## Rattus norvegicus Tmem106b (Transmembrane protein 106B)

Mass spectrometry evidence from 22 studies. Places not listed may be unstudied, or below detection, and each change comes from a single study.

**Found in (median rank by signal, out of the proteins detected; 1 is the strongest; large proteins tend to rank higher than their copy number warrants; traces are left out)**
- PC12 cells	no. 1300 of 3900 (1 study)
- oligodendrocyte precursor cells	no. 1200 of 3400 (1 study)
- bone marrow mesenchymal stromal cells	no. 1800 of 7300 (1 study)
- kidney tubules	no. 1900 of 5900 (1 study)
- C6 cells	no. 910 of 1300 (1 study)
- NR8383 cells	no. 2100 of 6000 (1 study)
- glomerulus	no. 2100 of 6200 (1 study)
- spinal cord	no. 2200 of 4900 (3 studies, 2100 to 2300)
- lateral septum	no. 2100 of 3800 (1 study)
- cultured neuronal cells	no. 2800 of 6300 (1 study)
- trigeminal ganglion	no. 2500 of 4800 (1 study)
- cortical neurons	no. 2800 of 4700 (1 study)
- heart	no. 3400 of 6700 (1 study)
- cardiomyocytes	no. 2900 of 4700 (2 studies, 2400 to 3500)
- hippocampus	no. 4300 of 7300 (2 studies, 3900 to 4700)
- primitive heart tube	no. 4400 of 7100 (1 study)
- INS-1E cells	no. 6000 of 10000 (1 study)

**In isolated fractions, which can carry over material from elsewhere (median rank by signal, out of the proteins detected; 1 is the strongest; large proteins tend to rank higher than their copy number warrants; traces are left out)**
- L6 myoblasts, membranes	no. 670 of 6200 (1 study)

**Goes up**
- 3D spheroid culture vs 2D monolayer culture, in primary cells from DMBA-induced mammary tumours of female Wistar rats, expanded in culture: 1.6-fold (n=5)

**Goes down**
- 7-day myotubes vs undifferentiated myoblasts, in membrane-enriched fraction of rat L6 myoblast cell line differentiated into myotubes: 1.3-fold (n=3)